== Rattus norvegicus Gtsf1 Gametocyte specific factor 1 ==

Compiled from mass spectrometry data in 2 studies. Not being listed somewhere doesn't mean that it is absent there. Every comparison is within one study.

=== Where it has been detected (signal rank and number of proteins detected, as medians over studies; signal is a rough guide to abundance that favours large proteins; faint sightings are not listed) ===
testis; #1400 of 4400 (2 studies, 1300 to 1500)

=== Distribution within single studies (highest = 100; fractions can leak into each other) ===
testis 100

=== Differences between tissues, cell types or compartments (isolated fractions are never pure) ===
Rattus norvegicus | testis vs kidney | quantified only in testis (n=4)